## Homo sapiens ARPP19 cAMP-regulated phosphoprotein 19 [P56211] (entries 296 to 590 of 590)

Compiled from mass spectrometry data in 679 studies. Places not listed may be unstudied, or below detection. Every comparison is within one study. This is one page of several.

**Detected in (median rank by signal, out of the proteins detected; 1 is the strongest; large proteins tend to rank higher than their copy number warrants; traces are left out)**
- PL-21 cells	no. 2800 of 5700 (1 study)
- HEK293A cells	no. 2400 of 4400 (1 study)
- HL-60 cells	no. 2200 of 3700 (2 studies, 1300 to 3100)
- placenta barrier model	no. 3100 of 7000 (1 study)
- UT-7 cells	no. 2800 of 5900 (1 study)
- Calu-3 cells (Homo sapiens with Severe acute respiratory syndrome coronavirus 2)	no. 3200 of 7500 (2 studies, 2500 to 3900)
- bone marrow plasma cells	no. 2300 of 3900 (1 study)
- T47D cells	no. 2600 of 4800 (2 studies, 2300 to 2800)
- CD4+CCR6+ T cells	no. 2600 of 5000 (1 study)
- HEL92.1.7 cells	no. 2800 of 5800 (1 study)
- intestinal organoid monolayers	no. 3000 of 6300 (1 study)
- PLB-985 cells	no. 2900 of 5900 (1 study)
- HPB-ALL cells	no. 2100 of 3200 (1 study)
- spleen	no. 2100 of 3200 (1 study)
- KG-1 cells	no. 2900 of 6000 (1 study)
- Ishikawa cells	no. 3100 of 6800 (1 study)
- CD4+ T cells	no. 3300 of 7700 (3 studies, 1500 to 5000)
- HPAC cells	no. 2900 of 6100 (1 study)
- renal proximal tubular epithelial cells	no. 3000 of 6400 (1 study)
- HT-1080 cells	no. 3000 of 6600 (4 studies, 1500 to 4200)
- brown adipocytes	no. 2100 of 3100 (1 study)
- MIA PaCa-2 cells	no. 2800 of 5700 (6 studies, 1700 to 5100)
- peripheral blood mononuclear cells	no. 2900 of 6100 (4 studies, 1400 to 3700)
- internal thoracic artery endothelial cells	no. 2100 of 3000 (1 study)
- peripheral blood leukocytes	no. 2400 of 4100 (1 study)
- LS1034 cells	no. 3300 of 7900 (1 study)
- A549-hACE2 cells	no. 3100 of 6700 (1 study)
- SK-N-BE(2) cells (Homo sapiens with Human alphaherpesvirus 3)	no. 2800 of 5600 (1 study)
- cultured cancer cells	no. 3400 of 8300 (1 study)
- low-grade serous ovarian carcinoma cell lines	no. 2800 of 5500 (1 study)
- THP-1 macrophages	no. 2800 of 5500 (4 studies, 1900 to 3400)
- intestinal organoid monolayers (Homo sapiens with microbial community)	no. 3000 of 6300 (1 study)
- VCaP cells	no. 3200 of 7100 (1 study)
- SNU-C5 cells	no. 3400 of 8000 (1 study)
- RKO cells	no. 3200 of 7200 (2 studies, 1700 to 4700)
- KURAMOCHI cells	no. 2700 of 5100 (1 study)
- conventional CD4+ T cells	no. 2100 of 3000 (1 study)
- memory T cells	no. 2800 of 5500 (1 study)
- A549-hACE2 cells (Homo sapiens with Severe acute respiratory syndrome coronavirus 2)	no. 3100 of 6700 (1 study)
- SK-MEL-28 cells	no. 4000 of 11000 (1 study)
- CaOV3 cells	no. 2800 of 5000 (1 study)
- prostate cancer organoids	no. 3300 of 7100 (1 study)
- SK-HEP-1 cells	no. 2300 of 3600 (1 study)
- myocardium	no. 3000 of 6000 (1 study)
- SW48 cells	no. 2300 of 3400 (1 study)
- primary hepatocytes	no. 2900 of 5400 (2 studies, 2700 to 3000)
- HFFF-TERT fibroblasts (Homo sapiens with Human betaherpesvirus 5)	no. 3500 of 7800 (1 study)
- parietal cortex	no. 2400 of 3700 (1 study)
- HPNE cells	no. 2800 of 4900 (1 study)
- OKF6/TERT1 cells	no. 2500 of 4100 (1 study)
- Mono-Mac-6 cells	no. 3100 of 6000 (1 study)
- LM3 cells	no. 2900 of 5300 (1 study)
- esophagus	no. 3100 of 6000 (1 study)
- honeycomb cyst airway	no. 2400 of 3500 (1 study)
- giant cell tumor of bone cells	no. 3300 of 7000 (1 study)
- LS180 cells	no. 4200 of 11000 (1 study)
- lung	no. 4000 of 9800 (2 studies, 2700 to 5200)
- PEO1 cells	no. 3200 of 6300 (1 study)
- 22Rv1 cells	no. 3100 of 5800 (2 studies, 2800 to 3400)
- TT cells	no. 3700 of 8100 (1 study)
- monocytes	no. 2500 of 3900 (1 study)
- LOUCY cells	no. 2500 of 3600 (1 study)
- Kasumi-1 cells	no. 2700 of 4500 (3 studies, 2000 to 3300)
- cortical organoids	no. 2900 of 4900 (3 studies, 2700 to 3300)
- articular chondrocytes	no. 3500 of 7200 (1 study)
- stem cell-derived cardiomyocyte aggregates	no. 2600 of 4000 (1 study)
- Ewing sarcoma xenograft tumors (Homo sapiens with Mus musculus)	no. 3100 of 5600 (1 study)
- SK-N-BE(2)-C cells	no. 2800 of 4700 (1 study)
- A673 cells	no. 3200 of 5900 (2 studies, 3100 to 3300)
- hepatocyte spheroids	no. 2500 of 3700 (1 study)
- cardiac organoids	no. 3300 of 6600 (1 study)
- foreskin fibroblasts	no. 3100 of 5800 (2 studies, 1400 to 4900)
- Caco-2 cells	no. 3000 of 5200 (3 studies, 2500 to 4000)
- MRC-5 cells	no. 2500 of 3500 (1 study)
- Caco-2 cells (Homo sapiens with Severe acute respiratory syndrome coronavirus 2)	no. 2800 of 4700 (2 studies, 2800 to 2900)
- KCNR cells	no. 3900 of 8700 (1 study)
- blood platelets	no. 2700 of 4100 (1 study)
- testis	no. 3200 of 5700 (1 study)
- osteosarcoma cells	no. 3500 of 7100 (1 study)
- cerebellum	no. 2600 of 3800 (1 study)
- SIG-M5 cells	no. 3200 of 5800 (1 study)
- fibroblasts	no. 3500 of 6800 (3 studies, 1900 to 4000)
- ovarian tumor	no. 3600 of 7300 (3 studies, 1700 to 4200)
- NCI-H1975 cells	no. 3800 of 7900 (1 study)
- LNCaP cells	no. 3800 of 7700 (2 studies, 3200 to 4300)
- MAST109 cells	no. 4000 of 8700 (1 study)
- THP-1 cells (Homo sapiens with Semliki Forest virus)	no. 3000 of 4900 (1 study)
- Mast97 cells	no. 4000 of 8700 (1 study)
- HPAF-II cells	no. 3000 of 4900 (1 study)
- naive T cells	no. 3200 of 5400 (1 study)
- mesenchymal stem cells	no. 3600 of 6900 (2 studies, 3400 to 3800)
- OVSAHO cells	no. 3100 of 5000 (1 study)
- oral squamous cell carcinoma	no. 3000 of 4600 (1 study)
- NT2-D1 cells	no. 3100 of 5000 (1 study)
- dental pulp stem cells	no. 2900 of 4400 (1 study)
- pancreatic duct-like organoids	no. 3100 of 5200 (2 studies, 2900 to 3400)
- MM6 cells	no. 3400 of 5900 (1 study)
- U1 cells (Homo sapiens with Human immunodeficiency virus 1)	no. 3500 of 6400 (1 study)
- HLE-B3 cells	no. 3100 of 4600 (1 study)
- T2 cells	no. 3100 of 4700 (1 study)
- JeKo-1 cells	no. 3300 of 5500 (1 study)
- liver	no. 3300 of 5400 (4 studies, 1800 to 4400)
- CD8+ CAR-T cells	no. 3600 of 6400 (1 study)
- KBM-7 cells	no. 3900 of 7500 (1 study)
- gingival fibroblasts (Homo sapiens with Human alphaherpesvirus 1)	no. 3300 of 5200 (1 study)
- BT-549 cells	no. 3900 of 7500 (1 study)
- H9 embryonic stem cells	no. 3100 of 4600 (1 study)
- OVCAR-8 cells	no. 3600 of 6300 (2 studies, 2800 to 4500)
- thoracic aorta	no. 3800 of 6800 (1 study)
- HFFF-TERT fibroblasts (Homo sapiens with Vaccinia virus)	no. 3800 of 6900 (2 studies, 3700 to 3900)
- HFFF-TERT fibroblasts	no. 3800 of 6900 (2 studies, 3700 to 3900)
- HBEC3-KT cells	no. 3100 of 4600 (1 study)
- HEK293T cells (Homo sapiens with Severe acute respiratory syndrome coronavirus 2)	no. 3300 of 5200 (1 study)
- MEL202 R625G-DEG cells	no. 4100 of 7900 (1 study)
- gastric cancer cell lines	no. 4000 of 7500 (1 study)
- COR-L24 cells	no. 4300 of 8500 (1 study)
- SUM159PT cells	no. 3700 of 6200 (2 studies, 3600 to 3700)
- fibroblasts (Homo sapiens with human cytomegalovirus)	no. 3800 of 6600 (1 study)
- hepatic stellate cells	no. 3800 of 6400 (1 study)
- bone marrow mesenchymal stem cells	no. 4000 of 7100 (1 study)
- NALM-6 cells	no. 4300 of 8100 (1 study)
- HMC3 cells	no. 4300 of 8100 (2 studies, 4100 to 4400)
- kidney tubules	no. 3400 of 5000 (1 study)
- Capan-2 cells	no. 3400 of 4900 (1 study)
- PSN1 cells	no. 4500 of 8900 (1 study)
- kidney tubular epithelial cells	no. 4600 of 9200 (1 study)
- ovarian clear cell carcinoma cells	no. 3800 of 6100 (1 study)
- luminal progenitor cells	no. 3800 of 5800 (1 study)
- MelJuSo cells	no. 4000 of 6700 (1 study)
- MDA-MB-468 cells	no. 4700 of 8800 (2 studies, 4500 to 4800)
- KM12L4a cells	no. 3700 of 5600 (1 study)
- cervical squamous cell carcinoma cells	no. 4000 of 6300 (1 study)
- BT-20 cells	no. 3900 of 6000 (2 studies, 2300 to 5500)
- iPSC-derived neural cells	no. 4600 of 8300 (1 study)
- cultured breast cell line	no. 4200 of 6900 (1 study)
- pancreas	no. 4000 of 6200 (3 studies, 3100 to 4400)
- A-498 cells	no. 4400 of 7400 (1 study)
- choroid plexus organoids	no. 4100 of 6300 (1 study)
- liver spheroids	no. 3900 of 5900 (1 study)
- MD55A3 cells	no. 4500 of 7700 (1 study)
- SW620 cells	no. 4200 of 6500 (3 studies, 2100 to 4800)
- osteoblasts	no. 4400 of 7100 (1 study)
- iPSC-derived microglia	no. 4200 of 6500 (1 study)
- pericytes (Homo sapiens with Severe acute respiratory syndrome coronavirus 2)	no. 4200 of 6500 (1 study)
- NCI-H1568 cells	no. 4400 of 7200 (1 study)
- GSC456 glioblastoma stem cells	no. 4400 of 7000 (1 study)
- MOLT-4 cells	no. 4200 of 6100 (1 study)
- breast tumor	no. 4400 of 6700 (1 study)
- liver sinusoidal endothelial cells	no. 4400 of 6800 (1 study)
- iPSC-derived neuronal cells	no. 4700 of 7600 (1 study)
- iPSC-derived cardiac cells	no. 4500 of 6800 (1 study)
- 1321N1 cells	no. 5700 of 11000 (1 study)
- pericytes (Homo sapiens with Human immunodeficiency virus 1 with Severe acute respiratory syndrome coronavirus 2)	no. 4500 of 6500 (1 study)
- retinal pigment epithelium	no. 4700 of 7100 (1 study)
- K029A cells	no. 4600 of 6600 (1 study)
- GP2d cells	no. 4600 of 6700 (1 study)
- mesangial cells	no. 4700 of 6800 (1 study)
- SW1990 cells	no. 4800 of 7000 (1 study)
- LM2 cells	no. 4800 of 7100 (1 study)
- KYSE-270 cells	no. 5300 of 8300 (1 study)
- RC-K8 cells	no. 5200 of 7800 (1 study)
- NCI-H660 cells	no. 6000 of 9500 (1 study)
- SW1463 cells	no. 5800 of 8600 (1 study)

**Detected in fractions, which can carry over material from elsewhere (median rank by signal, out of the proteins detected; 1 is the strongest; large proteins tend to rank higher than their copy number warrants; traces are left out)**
- UL3 cells, acid-soluble proteins	no. 34 of 340 (1 study)
- caudate nucleus, extracellular vesicles	no. 75 of 840 (1 study)
- MDA-MB-231 cells, perchloric acid-soluble fraction	no. 83 of 540 (1 study)
- prefrontal cortex, extracellular vesicles	no. 140 of 820 (1 study)
- hippocampus, extracellular vesicles	no. 160 of 870 (1 study)
- HD-MB03 cells, nucleus	no. 540 of 2200 (1 study)
- MDA-MB-231 cells, cytosol	no. 990 of 4200 (1 study)
- hippocampus, lysis buffer extract	no. 1000 of 4300 (1 study)
- SW480 cells, culture medium	no. 1200 of 5100 (1 study)
- hippocampus, RIPA buffer extract	no. 1200 of 4200 (1 study)

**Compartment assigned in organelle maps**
- cytosol	SGBS preadipocytes, iPSC-CMs, A549 cells
- nucleus (UniProt gives cytoplasm)	Flp-In 293 cells

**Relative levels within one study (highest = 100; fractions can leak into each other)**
- haematopoietic and lymphoid cancer cell lines 100, autonomic ganglia cancer cell lines 46, large intestine cancer cell lines 38, kidney cancer cell lines 37, down to ovary cancer cell lines 18
- MCF7 cells 100, CAL-51 cells 78, HCC1419 cells 69, T47D cells 67, down to HCC38 cells 49
- U-937 cells 100, RS4;11 cells 96, ME-1 cells 93, SKM-1 cells 88, down to HL-60 cells 18
- SK-MEL-1 cells 100, SH-4 cells 75, A375 cells 65, G-361 cells 58, down to SK-MEL-3 cells 49
- TT cells 100, COR-L24 cells 71, KYSE-270 cells 29, SU.86.86 cells 20
- HuH-6 cells 100, PLC/PRF/5 cells 74, HuH-1 cells 68, HLF cells 65, down to SNU-387 cells 14
- MCF7 cells 100, SK-MEL-147 cells 80, Jurkat cells 78, LPS141 cells 64, down to NCI-H1975 cells 17
- colorectal cancer cell lines culture medium 100, lung cancer cell lines culture medium 82, cancer-associated fibroblasts culture medium 61, pancreatic cancer cell lines culture medium 54
- Panc 10.05 cells 100, MIA PaCa-2 cells 81, PANC-1 cells 79, HPAC cells 41, down to AsPC-1 cells 11
- Huh-6 cells 100, PLC/PRF/5 cells 74, HuH-1 cells 69, HLF cells 65, down to SNU-387 cells 14
- SK-OV-3 cells 100, A2780 cells 84, IGROV1 cells 78, JHOC-5 cells 76, down to OVSAHO cells 38
- MOLM-16 cells 100, K562 cells 99, NOMO-1 cells 33

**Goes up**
- dBET6-resistant vs parental, in human A1847 ovarian cancer cells: 1.8× (n=4)
- gemcitabine (20 nM, 24 h) vs untreated, in human A375 melanoma cells: 1.8× (n=3)
- 3D culture vs 2D adherent culture, control shGFP cells, in human A673 Ewing sarcoma cells: 1.3× (n=3)
- neoplastic parenchyma vs histologically healthy acinar parenchyma, in microdissected parenchymal regions of pancreas from pancreatic ductal adenocarcinoma patients: 2.3× (n=9)
- Alzheimer's disease (Braak 4-6) vs non-demented controls (Braak 0-3), in frontal cortex tissue homogenates from human donors: 1.8× (n=30)
- FLAG-UPF3A overexpression vs wild type, in human HEK293 cells: quantified only in UPF3A overexpression (n=4)
- ATRA (10 µM, 72 h) vs no ATRA, wild type, in human HL-60 cells: 2.8× (n=2)
- sodium butyrate (0.5 mM, 5 days) vs undifferentiated, in human HL-60 clone 15 cells: 2.1× (n=4)
- sodium butyrate plus IL-5 (5 days) vs undifferentiated, in human HL-60 clone 15 cells: 2× (n=4)
- MERS-CoV infection (24 h) vs mock, in human Huh7 hepatoma cells: 1.7× (n=3)
- day 1 vs day 0 of neuronal differentiation, in H9 human embryonic stem cells differentiating into induced neurons by NGN2 induction: 1.7× (n=2)
- day 2 vs day 0 of neuronal differentiation, in H9 human embryonic stem cells differentiating into induced neurons by NGN2 induction: 1.7× (n=2)
- day 4 vs day 0 of neuronal differentiation, in H9 human embryonic stem cells differentiating into induced neurons by NGN2 induction: 1.5× (n=2)
- day 6 vs day 0 of neuronal differentiation, in H9 human embryonic stem cells differentiating into induced neurons by NGN2 induction: 1.7× (n=2); this study has 3 more such comparisons
- day 21 of neuronal differentiation vs undifferentiated iPSCs, in human KOLF2.1J iPSCs differentiated into neurons in culture: 1.8× (n=5)
- pitavastatin plus GGPP vs pitavastatin alone, in BRAF-inhibitor resistant cells, in human K029A melanoma cells: 1.3× (n=3)
- long-term estrogen-deprived (LTED) vs parental, both serum-starved and unstimulated, in human MCF7 breast cancer cells: 12× (n=3)
- long-term estrogen-deprived (LTED) cells in their own estrogen-free medium vs parental cells in normal medium, in human MCF7 breast cancer cells: 14× (n=3)
- long-term estrogen deprivation vs parental regular medium, in human MCF7 breast cancer cells: 14× (n=3)
- formalin-fixed paraffin-embedded vs fresh frozen preservation, in WHO grade I meningioma tumour tissue from patients: 1.7× (n=8)
- IGF1 supplementation vs none, day 5 of differentiation, in primary human myotubes differentiated in culture from skeletal muscle myoblasts in serum-free medium: 2.4× (n=4)
- IGF1 supplementation vs none, day 8 of differentiation, in primary human myotubes differentiated in culture from skeletal muscle myoblasts in serum-free medium: 3× (n=4)
- IGF1 supplementation vs none, day 9 of differentiation, in primary human myotubes differentiated in culture from skeletal muscle myoblasts in serum-free medium: 2.6× (n=4)
- leiomyosarcoma vs undifferentiated pleomorphic sarcoma, in formalin-fixed paraffin-embedded soft tissue sarcoma tumours from patients: 1.8× (n=10)
- synovial sarcoma vs undifferentiated pleomorphic sarcoma, in formalin-fixed paraffin-embedded soft tissue sarcoma tumours from patients: 1.9× (n=8)

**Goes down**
- 6 Gy irradiation (48 h) vs untreated, in PBRM1 knockout cells, in human 1BR3-hTERT immortalized fibroblasts: 1.6× (n=2)
- CR-1-31-B (10 nM, 36 h) vs DMSO, in human A375 melanoma cells: 1.8× (n=4)
- CRP-XL (10 µg/ml, 5 min) vs resting, in washed blood platelets from healthy adult volunteers: 1.4× (n=5)
- prototypic OROV BeAn infection vs mock, in brain organoids derived from human induced pluripotent stem cells: 2.2× (n=3)
- novel reassortant OROV infection vs mock, in brain organoids derived from human induced pluripotent stem cells: 2.3× (n=3)
- doxycycline-induced EWSR1-ERG knockdown vs untreated, in human CHLA-25 Ewing sarcoma cells with doxycycline-inducible EWSR1-ERG shRNA: 2× (n=3)
- cortical organoids (IDMA medium) vs undifferentiated iPSCs, in 10-week cortical organoids differentiated from human induced pluripotent stem cells vs human induced pluripotent stem cells (UCLiOO017-A-1 line): 2.1× (n=3)
- cortical organoids (BrainPhys medium) vs undifferentiated iPSCs, in 10-week cortical organoids differentiated from human induced pluripotent stem cells vs human induced pluripotent stem cells (UCLiOO017-A-1 line): 3.5× (n=3)
- HSV-1 infection 36 h vs 0 h, in human gingival fibroblasts cultured in vitro: 1.6× (n=3)
- HSV-1 infection 48 h vs 0 h, in human gingival fibroblasts cultured in vitro: 1.8× (n=3)
- HSV-1 infection 72 h vs 0 h, in human gingival fibroblasts cultured in vitro: 1.6× (n=3)
- hypoxia (1% O2, 1 week) vs normoxia (21% O2), in human HEK293 wild-type cells: 1.9× (n=3)
- MG132 vs DMSO in cysteine-free medium, in human HEK293T cells: 1.6× (n=4)
- day 11 vs day 7 of culture, in human hematopoietic stem cells cultured ex vivo: 3× (n=4)
- day 12 of HC3X differentiation vs day 0 undifferentiated, in human induced pluripotent stem cells undergoing hepatogenic differentiation: 1.8× (n=4)
- day 20 of HC3X differentiation vs day 0 undifferentiated, in human induced pluripotent stem cells undergoing hepatogenic differentiation: 1.8× (n=4)
- HCMV infection (72 h) vs mock, in wild-type cells, in human HFF-1 foreskin fibroblasts: 1.6× (n=4)
- venetoclax-azacitidine resistant subline vs parental, in human HL-60 acute myeloid leukemia cells: 1.6× (n=4)
- narciclasine (24 h) vs DMSO, in human HMC3 microglial cells: 2× (n=3)
- Torin2 (24 h) vs DMSO, in human HMC3 microglial cells: 1.9× (n=3)
- replicative senescent vs proliferative, both ATP-supplemented, in NP-40-soluble fraction of human IMR90 lung fibroblasts: 2.5× (n=4)
- FAM134A/B/C triple knockout vs wild type, in day-12 induced neurons derived from human H9 embryonic stem cells: 1.7× (n=3)
- FAM134A/B/C and TEX264 quadruple knockout vs wild type, in day-12 induced neurons derived from human H9 embryonic stem cells: 1.6× (n=3)
- FAM134A/B/C, TEX264 and CCPG1 quintuple knockout vs wild type, in day-12 induced neurons derived from human H9 embryonic stem cells: 2× (n=3)
- day 17 of differentiation vs day 0, in human induced pluripotent stem cells differentiated into keratinocytes in culture: 1.6× (n=5)
- day 5 vs day 0 of doxycycline-induced NGN3 differentiation, in human NGN3-inducible iPSC-derived neurons (NGN3m line) differentiated in culture: quantified only in Day 0 (n=3)
- HSV-1 (MOI 0.1, 5 days) vs mock infection, in human iPSC-derived (KOLF2.1J) neurons differentiated for 21 days: 1.8× (n=3)
- HSV-1 (MOI 1, 5 days) vs mock infection, in human iPSC-derived (KOLF2.1J) neurons differentiated for 21 days: 2.3× (n=3)
- day 4 of differentiation vs day 0 iPSCs, in human Ff-I01 iPSCs differentiated into hepatocyte-like cells in 2D culture: 1.4× (n=2)
- day 7 of differentiation vs day 0 iPSCs, in human Ff-I01 iPSCs differentiated into hepatocyte-like cells in 2D culture: 4.7× (n=3)
- day 9 of differentiation vs day 0 iPSCs, in human Ff-I01 iPSCs differentiated into hepatocyte-like cells in 2D culture: 3.3× (n=3)
- day 11 of differentiation vs day 0 iPSCs, in human Ff-I01 iPSCs differentiated into hepatocyte-like cells in 2D culture: 3.5× (n=3); this study has 3 more such comparisons
- LIN28A overexpression vs empty vector, in human K562 cells stably transduced with a lentiviral vector: 2.1× (n=3)
- differentiation day 3 (72 h) vs proliferating myoblasts (day -1), in immortalized human KM155C25 skeletal muscle satellite cells: 1.5× (n=3)
- differentiation day 4 (96 h) vs proliferating myoblasts (day -1), in immortalized human KM155C25 skeletal muscle satellite cells: 1.5× (n=3)
- TGF-β1 (10 days) vs untreated, in human MCF10A cells: 1.4× (n=2)
- 100 nM crenolanib vs DMSO control, in human MOLM-14 acute myeloid leukemia cells: 1.6× (n=3)
- day 59 duct-like organoids vs day 13 pancreatic progenitors, in pancreatic cells differentiated in vitro from human embryonic stem cell line HUES8: 1.6× (n=3)
- day 8 vs day 0 of neuronal induction, 3D culture, in human ReNcell neural stem cells differentiated into neurons: 1.4× (n=2)
- day 18 vs day 0 of neuronal induction, 3D culture, in human ReNcell neural stem cells differentiated into neurons: 1.6× (n=2)
- miR-143 mimic vs scrambled control miRNA, in primary human retinal endothelial cells: 1.6× (n=4)
- 10 µM TBBPA vs DMSO (8 days), in in vitro differentiated human SGBS adipocytes: 1.5× (n=4)
- retinoic acid in 10% FBS for 6 days vs undifferentiated, in human SH-SY5Y neuroblastoma cells: 1.5× (n=3)
- 2 days after wounding vs 1 day after wounding, in full-thickness skin biopsies from leg wounds of healthy older adults: 1.7× (n=14)
- Semliki Forest virus infection vs mock, in human THP-1 cells: 2.1× (n=4)
- PMA-differentiated M0 macrophages vs undifferentiated THP-1 monocytes, in PMA-differentiated human THP-1 macrophages vs human THP-1 cells: 1.8× (n=3)
- DON vs untreated, in human U937 promonocytic cells: 1.5× (n=3)
- DON plus prostratin vs untreated, in human U937 promonocytic cells: 1.5× (n=3)

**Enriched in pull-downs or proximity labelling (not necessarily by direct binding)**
- Flag-Tet2CD pull-down vs empty vector pull-down, in anti-FLAG pull-downs from human SW480 colon cancer cells: quantified only in SW480 Tet2CD (n=3, technical repeats)

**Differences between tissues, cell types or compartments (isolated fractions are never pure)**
- CAF secretome vs colorectal cancer cell secretome, in Homo sapiens culture medium: 1.8× lower (n=9)
- nucleus vs cytosol, resting cells, in Homo sapiens CD4+ T cells: 3.6× lower (n=3)
- membrane/organelle fraction vs cytosol, resting cells, in Homo sapiens CD4+ T cells: 2.4× lower (n=3)
- foreskin fibroblasts vs H9 embryonic stem cells, in Homo sapiens: 1.4× higher (n=3)
- hepatic stellate cells vs hepatocytes, in Homo sapiens: 5.1× higher (n=3)
- nucleus vs cytosol, in human neural stem cells: 1.6× lower (n=4)
- islets vs exocrine tissue, non-pregnant, in Homo sapiens: 1.6× higher (n=6)
- type 2 vs type 1 fibres, before training, in Homo sapiens: 2.7× lower (n=4)

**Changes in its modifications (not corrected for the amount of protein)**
- S10 phosphorylation (P56211): MRTX1257 (24 h) vs DMSO, in human MIA PaCa-2 pancreatic cancer cells: 1.6× higher (n=4)
- S10 phosphorylation (P56211): cisplatin for 24 h vs untreated, V5-CT45 cells, in human OVCAR5 ovarian cancer cells: 1.8× lower (n=4)
- S104 phosphorylation (P56211): 30 min anti-IgM stimulation vs unstimulated, both with DMSO solvent, in human BL-2 Burkitt lymphoma cells: 2× higher (n=2)
- S104 phosphorylation (P56211): 10% serum (10 min) vs untreated, in human cardiac myocytes (HCM) in culture: 7.8× lower (n=4)
- S104 phosphorylation (P56211): advanced heart failure vs non-failing control, in left ventricle myocardium of adult humans: 2.2× lower (n=8)
- S104 phosphorylation (P56211): glucagon vs vehicle, in human hepatocellular carcinoma cells, phosphopeptide-enriched: 28× higher (n=4)
- S104 phosphorylation (P56211): long-term estrogen-deprived (LTED) vs parental, both serum-starved and unstimulated, in human MCF7 breast cancer cells: 9× higher (n=3)
- S104 phosphorylation (P56211): long-term estrogen-deprived (LTED) cells in their own estrogen-free medium vs parental cells in normal medium, in human MCF7 breast cancer cells: 35× higher (n=3)
- S104 phosphorylation (P56211): 10% serum (10 min) vs untreated, in human ML-1 cells: 2.2× lower (n=4)
- S104 phosphorylation (P56211): cisplatin for 24 h vs untreated, V5-CT45 cells, in human OVCAR5 ovarian cancer cells: 2.8× lower (n=4)
- S104 phosphorylation (P56211): okadaic acid vs untreated, in human retinal pigment epithelial cells: 1.8× higher (n=3)
- S104 phosphorylation (P56211): differentiated adipocytes (solvent) vs preadipocytes, in differentiated human SGBS adipocytes at day 12 vs human SGBS preadipocytes: 9.5× lower (n=4)
- S104 phosphorylation (P56211): 8 days vs 0 min of differentiation, in human pluripotent stem cells differentiating into cerebral organoids: 4.3× higher (n=4)
- S108 phosphorylation (P56211): advanced heart failure vs non-failing control, in left ventricle myocardium of adult humans: 2× lower (n=8)
- S2 phosphorylation (P56211): 10% serum (10 min) vs untreated, in human HaCaT cells: 42× higher (n=4)
- S2 phosphorylation (P56211): MRTX1257 (24 h) vs DMSO, in human MIA PaCa-2 pancreatic cancer cells: 2× higher (n=4)
- S2 phosphorylation (P56211): DYRK1B-SFB overexpression (doxycycline, 36 h) vs DYRK1B control line, in human RPE1 epithelial cells: 1.5× lower (n=2)
- S23 phosphorylation (P56211): calcium ionophore-derived EVs (30 min) vs PBS, in human HMEC-1 microvascular endothelial cells: 1.8× higher (n=3)
- S23 phosphorylation (P56211): activation for 6 h vs unstimulated, in human Jurkat T cells: 2.5× lower (n=3)
- S23 phosphorylation (P56211): long-term estrogen-deprived (LTED) vs parental, both serum-starved and unstimulated, in human MCF7 breast cancer cells: 24× higher (n=3)
- S23 phosphorylation (P56211): long-term estrogen-deprived (LTED) cells in their own estrogen-free medium vs parental cells in normal medium, in human MCF7 breast cancer cells: 12× higher (n=3)
- S23 phosphorylation (P56211): 4 days vs 0 min of differentiation, in human pluripotent stem cells differentiating into cerebral organoids: 1.7× lower (n=4)
- S23 phosphorylation (P56211): 8 days vs 0 min of differentiation, in human pluripotent stem cells differentiating into cerebral organoids: 2.1× lower (n=4)
- S62 phosphorylation (P56211): CRP-XL (10 µg/ml, 5 min) vs resting, in washed blood platelets from healthy adult volunteers: 2.7× lower (n=5)
- T94 phosphorylation (P56211): 8 days vs 0 min of differentiation, in human pluripotent stem cells differentiating into cerebral organoids: 3.3× higher (n=4)
- Y65 phosphotyrosine (P56211): CRP-XL (10 µg/ml, 5 min) vs resting, in washed blood platelets from healthy adult volunteers: 1.3× higher (n=5)